== Nuclear migration protein nudC (NUDC), Equus caballus ==

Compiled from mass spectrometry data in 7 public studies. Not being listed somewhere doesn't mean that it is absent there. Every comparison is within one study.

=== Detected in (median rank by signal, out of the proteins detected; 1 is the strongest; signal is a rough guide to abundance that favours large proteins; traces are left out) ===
myofibroblasts	rank 330 of 3200 (1 study)
right ventricle	rank 1000 of 4600 (1 study)
superficial digital flexor tendon	rank 1100 of 4600 (1 study)
deep digital flexor tendon	rank 1200 of 3900 (1 study)
common digital extensor tendon	rank 1200 of 3800 (1 study)
endometrium	rank 890 of 2000 (1 study)
articular cartilage	rank 1300 of 3000 (1 study)
left atrium	rank 1300 of 3100 (3 studies, 1100 to 1900)
right atrium	rank 1500 of 3900 (2 studies, 920 to 2000)
left ventricle	rank 1500 of 3600 (2 studies, 1100 to 1800)